Rattus norvegicus Acyl-coenzyme A thioesterase MBLAC2 (Mblac2) [D4A249]

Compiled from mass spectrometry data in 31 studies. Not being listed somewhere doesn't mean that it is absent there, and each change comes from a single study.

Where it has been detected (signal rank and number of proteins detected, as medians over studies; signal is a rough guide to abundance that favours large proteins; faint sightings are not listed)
- cerebral cortex  #1100 of 3900 (1 study)
- medial amygdala  #1400 of 4500 (1 study)
- frontal cortex  #1700 of 5800 (2 studies, 1100 to 2300)
- cortical neurons  #1600 of 4700 (1 study)
- INS-1E cells  #2900 of 10000 (1 study)
- oligodendrocyte precursor cells  #1700 of 3400 (1 study)
- hippocampus  #2000 of 4800 (7 studies, 1600 to 2500)
- nucleus accumbens  #2300 of 5900 (2 studies, 2200 to 2400)
- brain  #1900 of 3900 (3 studies, 1400 to 2700)
- neocortex  #1900 of 3300 (1 study)
- neurointermediate lobe of pituitary  #3300 of 7400 (2 studies, 3200 to 3400)
- spinal cord  #3300 of 6700 (2 studies, 2600 to 4000)
- trigeminal ganglion  #2800 of 4800 (1 study)
- cerebellum molecular layer  #3100 of 5100 (1 study)
- cerebellar white matter  #3100 of 4900 (1 study)
- kidney  #3900 of 7600 (2 studies, 2800 to 4900)
- glomerulus  #3600 of 6200 (1 study)
- cultured neuronal cells  #3700 of 6300 (1 study)
- liver  #3600 of 5600 (2 studies, 2700 to 4600)
- heart  #4200 of 6700 (1 study)
- kidney tubules  #4000 of 5900 (1 study)

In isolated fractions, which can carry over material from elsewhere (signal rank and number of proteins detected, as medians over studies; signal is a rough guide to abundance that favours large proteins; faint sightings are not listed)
- brain, synaptic vesicles  #210 of 2300 (2 studies, 170 to 260)
- INS-1E cells, membranes  #1900 of 9300 (1 study)
- frontal cortex, synaptosomes  #1900 of 6700 (1 study)

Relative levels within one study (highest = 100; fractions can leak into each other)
- fractions of INS-1E cells: membranes 100, whole 60, nucleus 41, cytoplasm 13

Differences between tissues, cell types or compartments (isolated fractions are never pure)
- synaptic vesicle fraction vs synaptosome fraction [Rattus norvegicus brain]: 7.3-fold higher (n=3)
- cytoplasm vs total lysate [Rattus norvegicus INS-1E cells]: 6.2-fold lower (n=3)
- nucleus vs total lysate [Rattus norvegicus INS-1E cells]: 1.5-fold lower (n=3)